**Maize Tuxpeño VS-535 callus from immature embryos compared with immature zygotic embryos (rows 1–415 of 831)**

Callus induced for one month in culture from immature zygotic embryos of the tropical maize cultivar Tuxpeño VS-535 was compared with the immature embryos themselves. The comparison shows how the proteome changes as embryo tissue dedifferentiates into embryogenic callus. Proteins were analysed by label-free shotgun mass spectrometry.

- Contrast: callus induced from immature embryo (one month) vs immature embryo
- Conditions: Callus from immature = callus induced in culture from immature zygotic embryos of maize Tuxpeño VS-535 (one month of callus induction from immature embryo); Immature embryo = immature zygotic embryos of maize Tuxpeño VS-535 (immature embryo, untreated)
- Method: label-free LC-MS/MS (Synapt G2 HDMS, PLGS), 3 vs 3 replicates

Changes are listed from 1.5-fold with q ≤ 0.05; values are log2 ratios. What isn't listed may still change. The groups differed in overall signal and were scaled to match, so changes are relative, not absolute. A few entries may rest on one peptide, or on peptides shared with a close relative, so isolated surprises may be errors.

Of 1283 proteins compared, 474 were higher and 357 lower in “Callus from immature” than in “Immature embryo”.

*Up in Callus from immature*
Ann6 (Annexin): +3.8; Q43864 (Annexin): +3.8; ZEAMMB73_Zm00001d018090 (Annexin): +3.3; Zm00014a_037411 (Cysteine synthase): +3.1; ZEAMMB73_Zm00001d031136 (Cysteine synthase2): +3.1; LOC542438 (Cysteine synthase): +2.9; P80608 (Cysteine synthase): +2.9; UXS6_3 (UDP-glucuronic acid decarboxylase 6): +2.8; LOC100191862 (dTDP-glucose dehydratase homolog csu219): +2.8; pdh2 (6-phosphogluconate dehydrogenase_ decarboxylating): +2.7; LOC541700 (6-phosphogluconate dehydrogenase_ decarboxylating): +2.7; G6PGH1_1 (6-phosphogluconate dehydrogenase_ decarboxylating): +2.7; ZEAMMB73_Zm00001d035925 (6-phosphogluconate dehydrogenase_ decarboxylating): +2.6.
B6UIR3 (UDP-glucuronic acid decarboxylase 1): +2.5; LOC100193447 (UDP-glucuronic acid decarboxylase 5): +2.5; UXS6_1 (UDP-glucuronic acid decarboxylase 6): +2.5; ZEAMMB73_Zm00001d007234 (Ascorbate peroxidase2): +2.3; UXS6_2 (UDP-glucuronic acid decarboxylase 6): +2.3; ZEAMMB73_Zm00001d031839 (UDP-glucuronic acid decarboxylase 5): +2.3; ADH2 (Alcohol dehydrogenase 2): +2.3; ZEAMMB73_Zm00001d049059 (Alcohol dehydrogenase 2): +2.3; Zm00014a_029755 (Adenosine kinase 2): +2.2; B6U4D6 (Phenylalanine ammonia-lyase): +2.1; LOC103646212 (Adenosine kinase 2): +1.9; G6PGH1_0 (6-phosphogluconate dehydrogenase_ decarboxylating): +1.9; LOC541699 (6-phosphogluconate dehydrogenase_ decarboxylating): +1.9.
ADK2_1 (Adenosine kinase 2): +1.9; pdh1 (6-phosphogluconate dehydrogenase_ decarboxylating): +1.9; ZEAMMB73_Zm00001d003017 (Adenosine kinase 2): +1.9; B4FUE7 (S-adenosylmethionine synthase): +1.9; Q8W531 (S-adenosylmethionine synthase): +1.8; SAMS1_1 (S-adenosylmethionine synthase): +1.8; SAMS1_0 (S-adenosylmethionine synthase): +1.8; B6T681 (S-adenosylmethionine synthase): +1.8; LOC100282324 (S-adenosylmethionine synthase): +1.8; ZEAMMB73_Zm00001d009146 (S-adenosylmethionine synthase): +1.8; B6U1A7 (Glutathione S-transferase GSTF2): +1.8; LOC100194360 (S-adenosylmethionine synthase): +1.8; GST1 (Glutathione S-transferase 1): +1.8.
C0PL33 (6-phosphogluconate dehydrogenase_ decarboxylating): +1.8; ZEAMMB73_Zm00001d012675 (Glutathione S-transferase 1): +1.7; C4J906 (PfkB domain-containing protein): +1.7; ZEAMMB73_Zm00001d051157 (Adenosine kinase 2): +1.7; ZEAMMB73_Zm00001d006820 (UDP-arabinopyranose mutase 3): +1.7; LOC542363 (Alcohol dehydrogenase 1): +1.7; Q9XGC6 (Adenosine kinase): +1.6; ZEAMMB73_Zm00001d014000 (Putative UDP-arabinopyranose mutase 5): +1.6; ZEAMMB73_Zm00001d017271 (Adenosine kinase 2): +1.6; ADK2_2 (Adenosine kinase 2): +1.6; Os08g0191100_0 (Aconitate hydratase): +1.6; LOC100216599 (Aconitate hydratase): +1.6; ZEAMMB73_Zm00001d049409 (Aconitate hydratase): +1.6.
B6TBY8 (UDP-glucose 6-dehydrogenase): +1.6; UPTG (Probable UDP-arabinopyranose mutase 1): +1.6; UPTG_0 (Alpha-1_4-glucan-protein synthase): +1.6; ZEAMMB73_Zm00001d033174 (Golgi associated protein-like protein): +1.6; ZEAMMB73_Zm00001d022085 (UDP-arabinopyranose mutase 3): +1.6; LOC100282847 (UDP-glucose 6-dehydrogenase): +1.6; B6T9G3 (Alpha-1_4-glucan-protein synthase 1): +1.5; UAM3_0 (UDP-arabinopyranose mutase 3): +1.5; B6TYL3 (S-adenosylmethionine synthase): +1.5; SAM1_0 (S-adenosylmethionine synthase): +1.5; UGD5_0 (UDP-glucose 6-dehydrogenase): +1.5; B6UB80 (S-adenosylmethionine synthase): +1.5; PFK3_4 (ATP-dependent 6-phosphofructokinase 3): +1.5.
UGD5_1 (UDP-glucose 6-dehydrogenase 5): +1.5; ZEAMMB73_Zm00001d033931 (Alcohol dehydrogenase 1): +1.5; SAM1_1 (S-adenosylmethionine synthase): +1.5; Zm00014a_024934 (Alpha-1_4-glucan-protein synthase): +1.5; ZEAMMB73_Zm00001d010920 (S-adenosylmethionine synthase): +1.5; LOC100274298 (UDP-arabinopyranose mutase 3): +1.5; ZEAMMB73_Zm00001d037859 (Superoxide dismutase): +1.4; B4FIT6 (aconitate hydratase): +1.4; adh1A (Alcohol dehydrogenase 1): +1.4; B4G1E1 (Actin-1): +1.4; Q9SBJ2 (6-phosphogluconate dehydrogenase isoenzyme A): +1.4; LOC542764 (Superoxide dismutase): +1.4; LOC100279549 (UDP-glucose 6-dehydrogenase): +1.4.
ZEAMMB73_Zm00001d015427 (V-type proton ATPase catalytic subunit A): +1.4; ADH1 (Alcohol dehydrogenase): +1.4; ZEAMMB73_Zm00001d040704 (ATP-dependent DNA helicase): +1.3; B7ZYP5 (UDP-glucose 6-dehydrogenase): +1.3; PRO4 (Profilin-4): +1.3; PRO5 (Profilin-5): +1.3; PAA1_2 (Proteasome subunit alpha type): +1.3; LOC100284817 (Phosphoserine aminotransferase): +1.3; PSAT1 (Phosphoserine aminotransferase): +1.3; ZEAMMB73_Zm00001d027896 (Proteasome subunit alpha type): +1.3; GlxI (Lactoylglutathione lyase): +1.3; B6TXR8 (Phosphoserine aminotransferase): +1.3; APX1_6 (L-ascorbate peroxidase 1_ cytosolic): +1.2.
Zm00014a_014906 (Superoxide dismutase): +1.2; LOC100193398 (Superoxide dismutase): +1.2; B6UB73 (APx1-Cytosolic Ascorbate Peroxidase): +1.2; UAM3_2 (ATP-dependent DNA helicase): +1.2; SODA.3 (Superoxide dismutase [Mn] 3.4, mitochondrial): +1.2; ZEAMMB73_Zm00001d009990 (Superoxide dismutase): +1.2; APX1_7 (L-ascorbate peroxidase 1_ cytosolic): +1.2; Q43273 (Superoxide dismutase): +1.2; B4FS18 (PEROXIDASE_4 domain-containing protein): +1.2; SODA.1 (Superoxide dismutase [Mn] 3.2, mitochondrial): +1.1; LOC100304315 (Aconitate hydratase): +1.1; ZEAMMB73_Zm00001d022383 (L-ascorbate peroxidase 2 cytosolic): +1.1; POD1 (APx1-Cytosolic Ascorbate Peroxidase): +1.1.
ZEAMMB73_Zm00001d054096 (L-ascorbate peroxidase 2 cytosolic): +1.1; ZEAMMB73_Zm00001d030685 (L-ascorbate peroxidase 2 cytosolic): +1.1; ZEAMMB73_Zm00001d020786 (L-ascorbate peroxidase 2 cytosolic): +1.1; ZEAMMB73_Zm00001d006056 (L-ascorbate peroxidase 2 cytosolic): +1.1; Zm00014a_013916 (Aconitate hydratase): +1.1; ZEAMMB73_Zm00001d028709 (Ascorbate peroxidase homolog3): +1.1; ZEAMMB73_Zm00001d008414 (L-ascorbate peroxidase 2 cytosolic): +1.1; ZEAMMB73_Zm00001d047757 (Ascorbate peroxidase-like protein): +1.1; ZEAMMB73_Zm00001d038867 (Uncharacterized protein): +1.1.

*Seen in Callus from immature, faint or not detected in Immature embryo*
PR1_9 (Pathogenesis-related protein 1): 3/3 replicates; LOC100192117 (Pathogenesis-related protein 10): 3/3 replicates; B6SXF5 (Pathogenesis-related protein 1): 3/3 replicates; G0YVY8 (Pathogenesis-related protein 1): 3/3 replicates; lox3 (Lipoxygenase): 3/3 replicates; Q9AXG8 (Lipoxygenase): 3/3 replicates; B6TR52 (Pathogenesis-related protein 1): 3/3 replicates; Os03g0700400 (Putative linoleate 9S-lipoxygenase 3): 3/3 replicates; ZEAMMB73_Zm00001d033623 (Lipoxygenase): 3/3 replicates; LOC100194034 (Peroxidase): 3/3 replicates; PER12_0 (Peroxidase): 3/3 replicates; B6U297 (Lipoxygenase): 3/3 replicates; ZEAMMB73_Zm00001d042541 (Lipoxygenase): 3/3 replicates; LOX1.1_0 (Lipoxygenase): 3/3 replicates; LOX (Lipoxygenase): 3/3 replicates; B7ZZX9 (Lipoxygenase): 3/3 replicates; LOC100274481 (Glyco_hydro_18 domain-containing protein): 3/3 replicates; ZEAMMB73_Zm00001d018966 (Acidic endochitinase): 3/3 replicates; BG_0 (Basic 7S globulin): 3/3 replicates; XIPI (Xylanase inhibitor protein 1): 3/3 replicates; chiA (Chitinase): 3/3 replicates.
lipoxygenase (Lipoxygenase): 3/3 replicates; ap1 (Peroxidase): 3/3 replicates; Zm00014a_010416 (Peroxidase): 3/3 replicates; CHIA_0 (Endochitinase A): 3/3 replicates; B6TEL0 (Endochitinase A): 3/3 replicates; LOC103635381 (Peroxidase): 3/3 replicates; B8A363 (Lipoxygenase domain-containing protein): 3/3 replicates; lox1 (Lipoxygenase): 3/3 replicates; PER2_20 (Peroxidase): 3/3 replicates; LOC100273345 (Germin-like protein): 3/3 replicates; Os08g0231400_0 (Germin-like protein): 3/3 replicates; B4FRC6 (Peptidase A1 domain-containing protein): 3/3 replicates; B6TVW2 (Germin-like protein): 3/3 replicates; BX9 (DIMBOA UDP-glucosyltransferase BX9): 3/3 replicates; ZEAMMB73_Zm00001d031209 (Benzoxazinone synthesis9): 3/3 replicates; BX9_3 (DIMBOA UDP-glucosyltransferase BX9): 3/3 replicates; B6U2X8 (Xylanase inhibitor protein 1): 3/3 replicates; RIXI_1 (Xylanase inhibitor protein 1): 3/3 replicates; ZEAMMB73_Zm00001d037656 (Xylanase inhibitor protein 1): 3/3 replicates; COMT (Caffeic acid 3-O-methyltransferase): 3/3 replicates; COMT1 (Caffeic acid 3-O-methyltransferase): 3/3 replicates.
B6TKG5 (Quercetin 3-O-methyltransferase 1): 3/3 replicates; gln1-3 (Glutamine synthetase): 3/3 replicates; LIP_6 (Lipase): 3/3 replicates; GLN4 (Glutamine synthetase root isozyme 3): 3/3 replicates; ZEAMMB73_Zm00001d025059 (Germin-like protein): 3/3 replicates; ZEAMMB73_Zm00001d042540 (Linoleate 9S-lipoxygenase 1): 3/3 replicates; LOX2 (Lipoxygenase): 3/3 replicates; LOX1.1_1 (Lipoxygenase): 3/3 replicates; Os08g0231400_1 (Germin-like protein): 3/3 replicates; B4FCI9 (Peroxidase): 3/3 replicates; ZEAMMB73_Zm00001d042022 (Peroxidase): 3/3 replicates; Zm00014a_029637 (4-hydroxy-7-methoxy-3-oxo-3,4-dihydro-2H-1,4-benzoxazin-2-yl glucosidebeta-D-glucosidase): 3/3 replicates; ZEAMMB73_Zm00001d017958 (Glutamine synthetase): 3/3 replicates; GLU1 (4-hydroxy-7-methoxy-3-oxo-3,4-dihydro-2H-1,4-benzoxazin-2-yl glucoside beta-D-glucosidase 1, chloroplastic): 3/3 replicates; ZEAMMB73_Zm00001d018965 (Xylanase inhibitor protein 1): 3/3 replicates; Sb03g046810_0 (Peroxidase): 3/3 replicates; GST3 (Glutathione S-transferase 3): 3/3 replicates; GST4_0 (Glutathione S-transferase 4): 3/3 replicates; ZEAMMB73_Zm00001d024839 (Glutathione S-transferase2): 3/3 replicates; GST4 (Glutathione S-transferase 4): 3/3 replicates; gst3b (Glutathione transferase III(B)): 3/3 replicates.
LOC100277743 (Triacylglycerol lipase-like 1): 3/3 replicates; B6THG0 (Peroxidase): 3/3 replicates; LOC100276695 (Osmotin-like protein OSM34): 3/3 replicates; GLN5 (Glutamine synthetase root isozyme 4): 3/3 replicates; Zm00014a_014220 (Glutamine synthetase): 3/3 replicates; Chib3H-h (Xylanase inhibitor protein 2): 3/3 replicates; Gln1-4 (Glutamine synthetase): 3/3 replicates; gs1-4 (Glutamine synthetase): 3/3 replicates; LOC100272870 (Acidic endochitinase): 3/3 replicates; LOC541990 (Glutathione S-transferase 3): 3/3 replicates; PRR3 (Pathogenesis-related protein): 3/3 replicates; LOC542414 (Beta-glucosidase_ chloroplastic): 3/3 replicates; GS1-5 (Glutamine synthetase): 3/3 replicates; ZEAMMB73_Zm00001d028260 (Glutamine synthetase): 3/3 replicates; LOC542520 (Glutamine synthetase): 3/3 replicates; B6TU44 (Germin-like protein): 3/3 replicates; B6SGT3 (Xylanase inhibitor protein 1): 3/3 replicates; CYP74A2_0 (Allene oxide synthase 2): 3/3 replicates; B6UGQ9 (Germin-like protein): 3/3 replicates; Zm00014a_034581 (Germin-like protein): 3/3 replicates; ZEAMMB73_Zm00001d048021 (Allene oxide synthase1): 3/3 replicates.
PR1_10 (Pathogenesis-related protein 1): 3/3 replicates; B4FTD1 (Glutathione S-transferase III): 3/3 replicates; C0PNE4 (Gln_synt_b-grasp domain-containing protein): 3/3 replicates; C4J602 (hydroperoxide dehydratase): 3/3 replicates; Q7XAT3 (Glufosinate-resistant glutamine synthetase): 3/3 replicates; Zm00014a_032898 (Glutamine synthetase): 3/3 replicates; gst3a (Glutathione transferase III(A)): 3/3 replicates; B6UDS5 (Glutamine synthetase): 3/3 replicates; B6TDD0 (Polygalacturonase inhibitor 1): 3/3 replicates; ZEAMMB73_Zm00001d006623 (Polygalacturonase inhibitor 1): 3/3 replicates; C0PGG0 (LRRNT_2 domain-containing protein): 3/3 replicates; FOR1_3 (Polygalacturonase inhibitor 1): 3/3 replicates; tolB_2 (Protein TolB): 3/3 replicates; PAL1_1 (Phenylalanine ammonia-lyase): 3/3 replicates; GLN6 (Glutamine synthetase root isozyme 1): 3/3 replicates; ZEAMMB73_Zm00001d022277 (TolB protein-related): 3/3 replicates; LOC100286091 (Caffeoyl-CoA O-methyltransferase 1): 3/3 replicates; ROMT-15_0 (Tricin synthase 1): 3/3 replicates; Zm00014a_008307 (Leucine aminopeptidase 2_ chloroplastic): 3/3 replicates; Q8W0V3 (Lipoxygenase): 3/3 replicates; LOC542401 (Glutamine synthetase): 3/3 replicates.
B6SZK4 (Polygalacturonase inhibitor 1): 3/3 replicates; CAT3 (Catalase): 3/3 replicates; LOC100381602 (Nucleoside diphosphate kinase): 3/3 replicates; ZEAMMB73_Zm00001d054044 (Catalase): 3/3 replicates; LOC103634525 (Pathogenesis-related protein 10): 3/3 replicates; B6TZ81 (Protein binding protein): 3/3 replicates; sll0103_8 (Uncharacterized protein sll0103): 3/3 replicates; ZEAMMB73_Zm00001d024886 (Zinc finger (C3HC4-type RING finger) family protein): 3/3 replicates; NDKR (Nucleoside diphosphate kinase): 3/3 replicates.

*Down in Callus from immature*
ZEAMMB73_Zm00001d049975 (Enoyl-[acyl-carrier-protein] reductase): -3.9; B6SKW0 (Histone H4): -3.6; B4FNQ5 (Histone H4): -3.6; ENO1_1 (Enolase 1): -3.4; B6T5U3 (Histone H4): -3.4; B6T2G0 (Histone H4): -3.3; H4 (Histone H4.3): -3.3; B6SYV9 (Histone H4): -3.3; B6TIH3 (Histone H4): -3.3; B6TFY8 (Histone H4): -3.3; B6TP44 (Histone H4): -3.3; B6T0P4 (Histone H4): -3.3.
B6T275 (Histone H4): -3.2; B6TGA3 (Histone H4): -3.2; B6T0G9 (Histone H4): -3.2; B6T0X0 (Histone H4): -3.1; Os08g0327400 (Enoyl-[acyl-carrier-protein] reductase): -3.1; B6T145 (Histone H4): -3.1; H4_13 (Histone H4): -3.1; B6TFF6 (Enoyl-[acyl-carrier-protein] reductase): -3.0; LOC100193519 (Enoyl-[acyl-carrier-protein] reductase): -3.0; Zm00014a_037250 (Tubulin alpha chain): -2.9; SPBC29A10.10c_3 (Histone H4): -2.8; TUBA3 (Tubulin alpha-3 chain): -2.5.
B6TJ90 (Multifunctional fusion protein): -2.5; LOC100192829 (Enoyl-[acyl-carrier-protein] reductase): -2.4; Zm00014a_030129 (Tubulin alpha chain): -2.4; ZEAMMB73_Zm00001d006651 (Tubulin alpha chain): -2.4; LOC100381303 (Tubulin alpha chain): -2.3; ZEAMMB73_Zm00001d013367 (Tubulin alpha chain): -2.3; TUBA1 (Tubulin alpha-1 chain): -2.3; ZEAMMB73_Zm00001d019926 (Enoyl-[acyl-carrier-protein] reductase): -2.3; HSP81-1_1 (Heat shock protein 81-1): -2.2; B6SP06 (Glycine-rich protein 2b): -2.2; CSD4 (CSD transcription factor): -2.2; ZEAMMB73_Zm00001d052855 (HSP protein): -2.1.
ZEAMMB73_Zm00001d031332 (Heat shock protein 90-2): -2.1; LOC100272368 (Heat shock protein 90-2): -2.1; C0PLZ0 (HATPase_c domain-containing protein): -2.1; HSP81-1_0 (Heat shock protein 81-1): -2.1; HSP90-1 (Heat shock protein 90): -2.1; ZEAMMB73_Zm00001d003730 (Histone H3.2): -2.0; HSP81-1_2 (Heat shock protein 81-1): -1.9; ZEAMMB73_Zm00001d020898 (Heat shock protein 90-2): -1.9; ZEAMMB73_Zm00001d044754 (Pyrophosphate--fructose 6-phosphate 1-phosphotransferase subunit beta 2): -1.9; ZEAMMB73_Zm00001d025381 (Histone H3.2): -1.9; H3C2 (Histone H3.2): -1.9; TUBA6 (Tubulin alpha-6 chain): -1.8.
LOC103647533 (Heat shock protein 90-2): -1.8; Zm00014a_022321 (Stress-related protein): -1.8; B8A1N1 (Stress-related protein): -1.8; ZEAMMB73_Zm00001d006008 (Heat shock protein 90-2): -1.7; LOC542185 (Chaperonin 60 subunit beta 2 chloroplastic): -1.7; R40C1_1 (Ricin B-like lectin R40C1): -1.7; B6SZB9 (14-3-3-like protein): -1.7; ZEAMMB73_Zm00001d010275 (Tubulin beta chain): -1.7; GF14D_0 (14-3-3-like protein GF14-D): -1.7; ZEAMMB73_Zm00001d045544 (Chaperonin 60 subunit beta 2 chloroplastic): -1.6; ZEAMMB73_Zm00001d035937 (Chaperonin 60 subunit beta 2 chloroplastic): -1.6; ZEAMMB73_Zm00001d051885 (ATG8-interacting protein 1): -1.6.
MubC5 (Polyubiquitin): -1.6; Q41752 (Clone MubG1 ubiquitin): -1.6; UBQ10 (Polyubiquitin 10): -1.6; ZEAMMB73_Zm00001d053838 (Ubiquitin2): -1.6; ubq-1_0 (Polyubiquitin-A): -1.6; B6SHF0 (14-3-3-like protein): -1.6; B4FT47 (14_3_3 domain-containing protein): -1.6; ZEAMMB73_Zm00001d053834 (Polyubiquitin containing 7 ubiquitin monomers): -1.6; CPN60B1 (Chaperonin 60 subunit beta 1_ chloroplastic): -1.6; ubq-1_1 (Polyubiquitin-A): -1.6; B6T7L9 (14-3-3-like protein): -1.6; B6SHK4 (14-3-3-like protein): -1.6.
ZEAMMB73_Zm00001d033237 (Uncharacterized conserved protein UCP031088 alpha/beta hydrolase): -1.6; LECRK91_0 (L-type lectin-domain containing receptor kinase IX.1): -1.6; tif4A2 (Translation initiation factor 4A2): -1.6; Zm00014a_001578 (RuBisCO large subunit-binding protein subunit beta_ chloroplastic): -1.5; LOC542285 (14-3-3-like protein): -1.5; GF14D_2 (14-3-3-like protein GF14-D): -1.5; ZEAMMB73_Zm00001d007446 (14-3-3-like protein): -1.5; Q9LKY5 (Tubulin alpha chain): -1.5; ZEAMMB73_Zm00001d022469 (Putative histone-arginine methyltransferase 1.4): -1.5; ZEAMMB73_Zm00001d009211 (GTP-binding protein SAR1A): -1.5; B6TQG2 (Stress-related protein): -1.5; C4J722 (Hydroxyproline-rich glycoprotein family protein): -1.5.
ZEAMMB73_Zm00001d015327 (Ubiquitin1): -1.5; TUBB2_2 (Tubulin beta chain): -1.5; Q5XPI0 (Putative 14-3-3 protein): -1.5; ZEAMMB73_Zm00001d038649 (14-3-3-like protein GF14 nu): -1.5; ZEAMMB73_Zm00001d031688 (Putative 14-3-3 protein): -1.5; Zm00014a_015572 (14-3-3-like protein GF14-C): -1.4; LOC100285226 (14-3-3-like protein): -1.4; ZEAMMB73_Zm00001d043158 (Tubulin beta chain): -1.4; B6TDI1 (14-3-3-like protein): -1.4; eIF-4A (Translation initiation factor): -1.4; B6SJU5 (Polyubiquitin containing 7 ubiquitin monomers): -1.4; TUBB5_1 (Tubulin beta chain): -1.4.
B6T505 (Tubulin beta chain): -1.4; TUBB6 (Tubulin beta-6 chain): -1.4; ZEAMMB73_Zm00001d040509 (Tubulin beta chain): -1.4; ZEAMMB73_Zm00001d008216 (Tubulin beta chain): -1.4; LOC103652717 (Heat shock 70 kDa protein 3): -1.4; ZEAMMB73_Zm00001d021885 (Triose phosphate isomerase1): -1.4; RPL5A_1 (60S ribosomal protein L5-1): -1.4; ZEAMMB73_Zm00001d033357 (14-3-3-like protein GF14 nu): -1.4; GF14D_4 (14-3-3-like protein GF14-D): -1.4; TUBB2 (Tubulin beta-2 chain): -1.4; LOC100193663 (Malate dehydrogenase): -1.4; LOC100273658 (Tubulin beta chain): -1.4.
LOC100382290 (Tubulin beta chain): -1.3; B4G0K5 (Hydroxyproline-rich glycoprotein family protein): -1.3; At3g47520_1 (Malate dehydrogenase): -1.3; TUBB8 (Tubulin beta-8 chain): -1.3; ZEAMMB73_Zm00001d028998 (Hydroxyproline-rich glycoprotein family protein): -1.3; hsp (Hsp70 protein): -1.3.

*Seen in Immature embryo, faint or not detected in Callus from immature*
B6TYP2 (Acyl-desaturase): 3/3 replicates; SSI2_0 (Stearoyl-[acyl-carrier-protein] 9-desaturase 2_ chloroplastic): 3/3 replicates; SSI2_1 (Stearoyl-[acyl-carrier-protein] 9-desaturase 2_ chloroplastic): 3/3 replicates; LOC100192652 (Acyl-desaturase): 3/3 replicates; ZEAMMB73_Zm00001d012033 (Stearoyl-acyl-carrier-protein desaturase2): 3/3 replicates; SAD1 (Stearoyl-acyl carrier protein desaturase-1): 3/3 replicates; Q3HUP7 (Putative stearoyl-acyl-carrier protein desaturase): 3/3 replicates; Q3HUP8 (Putative stearoyl-acyl-carrier protein desaturase): 3/3 replicates; ZEAMMB73_Zm00001d042344 (Stearoyl-acyl-carrier-protein desaturase1): 3/3 replicates; LOC100191672 (Stearoyl-acyl-carrier-protein desaturase1): 3/3 replicates; B6SNC1 (Acyl-desaturase): 3/3 replicates; ZEAMMB73_Zm00001d048201 (Inositol-3-phosphate synthase isozyme 1): 3/3 replicates; mips2 (Inositol-3-phosphate synthase isozyme 1): 3/3 replicates; B6T9P4 (Inositol-3-phosphate synthase): 3/3 replicates; ZEAMMB73_Zm00001d028180 (Low phytic acid1): 3/3 replicates; LOC100216750 (Histone H2A): 3/3 replicates; LOC100501512 (Histone H2A): 3/3 replicates; Zm00014a_016164 (Inositol-3-phosphate synthase): 3/3 replicates; ZEAMMB73_Zm00001d008437 (Protein MEI2-like 1): 3/3 replicates.
H4_14 (Histone H4): 3/3 replicates; H4_4 (Histone H4): 3/3 replicates; LOC103626054 (Histone H4): 3/3 replicates; Q9FPK7 (Inositol-3-phosphate synthase): 3/3 replicates; H32_10 (Histone H3): 3/3 replicates; LOC103636448 (Histone H3): 3/3 replicates; B6SYV0 (Histone H3): 3/3 replicates; RPL4A_0 (60S ribosomal protein L4-1): 3/3 replicates; B6T3L6 (60S ribosomal protein L4): 3/3 replicates; ZEAMMB73_Zm00001d013076 (60S ribosomal protein L4-1): 3/3 replicates; LOC100191314 (60S ribosomal protein L4-1): 3/3 replicates; OLE18 (Oleosin Zm-II): 3/3 replicates; RPL4A_3 (60S ribosomal protein L4-1): 3/3 replicates; ZEAMMB73_Zm00001d048065 (Tubulin alpha chain): 3/3 replicates; ZEAMMB73_Zm00001d034547 (DUF642 domain-containing protein): 3/3 replicates; LOC100277106 (DUF642 domain-containing protein): 3/3 replicates; B6TPA2 (DUF642 domain-containing protein): 3/3 replicates; LOC100037797 (Inositol-3-phosphate synthase isozyme 1): 3/3 replicates; B7ZZZ2 (RuBisCO large subunit-binding protein subunit alpha, chloroplastic): 3/3 replicates.
LOC542341 (40S ribosomal protein S8): 3/3 replicates; RPS8_0 (40S ribosomal protein S8): 3/3 replicates; RPS8 (Small ribosomal subunit protein eS8): 3/3 replicates; ZEAMMB73_Zm00001d053630 (40S ribosomal protein S8): 3/3 replicates; B6SYU0 (Histone H2A): 3/3 replicates; LOC100282717 (40S ribosomal protein S3a): 3/3 replicates; B6TAC5 (40S ribosomal protein S3a): 3/3 replicates; B6T834 (40S ribosomal protein S3a): 3/3 replicates; ZEAMMB73_Zm00001d040257 (T-complex protein 1 subunit beta): 3/3 replicates; CCT2_3 (T-complex protein 1 subunit beta): 3/3 replicates; RPS3A_2 (40S ribosomal protein S3a): 3/3 replicates; rf1-C1-g4 (T-complex protein 1 subunit beta): 3/3 replicates; B6UH21 (Oleosin 18 kDa): 3/3 replicates; B6T8X5 (T-complex protein 1 subunit beta): 3/3 replicates; ZEAMMB73_Zm00001d022134 (Elongation factor 1-beta): 3/3 replicates; LPD1_1 (Dihydrolipoyl dehydrogenase 1_ chloroplastic): 3/3 replicates; B6SIJ5 (Elongation factor 1-delta 1): 3/3 replicates; LOC100383599 (Dihydrolipoyl dehydrogenase): 3/3 replicates; INO1_3 (Inositol-3-phosphate synthase): 3/3 replicates.
RPL7D_0 (60S ribosomal protein L7-4): 3/3 replicates; LOC100281870 (60S ribosomal protein L7-2): 3/3 replicates; ZEAMMB73_Zm00001d006796 (NAD(P)-binding Rossmann-fold superfamily protein): 3/3 replicates; ZEAMMB73_Zm00001d026254 (60S ribosomal protein L7-2): 3/3 replicates; B4FNZ9 (General stress protein 39): 3/3 replicates; ZEAMMB73_Zm00001d047224 (Putative acetyl-CoA acetyltransferase cytosolic 2): 3/3 replicates; LOC100191368 (60S ribosomal protein L7-2): 3/3 replicates; H33_3 (Histone H3.3): 3/3 replicates; ZEAMMB73_Zm00001d029087 (Sucrose synthase): 3/3 replicates; CPN60I (Chaperonin CPN60-1, mitochondrial): 3/3 replicates; FAD6C (40S ribosomal protein S8): 3/3 replicates; ZEAMMB73_Zm00001d029091 (Sucrose synthase): 3/3 replicates; Zm00014a_004244 (Chaperonin CPN60-1_ mitochondrial): 3/3 replicates; RPS2D_1 (40S ribosomal protein S2-4): 3/3 replicates; ZEAMMB73_Zm00001d037278 (Phosphofructose kinase1): 3/3 replicates; ZEAMMB73_Zm00001d009779 (Dihydrolipoyl dehydrogenase): 3/3 replicates; SUS4_1 (Sucrose synthase): 3/3 replicates.

Annexins, cysteine synthase, 6-phosphogluconate dehydrogenase and UDP-glucuronic acid decarboxylases (used in cell-wall xylan synthesis) rise in callus, and pathogenesis-related proteins, lipoxygenases and peroxidases were detected only there. Stearoyl-ACP desaturases and oleosin were detected only in the embryo, which reflects storage-oil synthesis. Histone H4 is about tenfold lower in this callus, a drop not seen in callus from mature embryos, so it may reflect extraction rather than biology.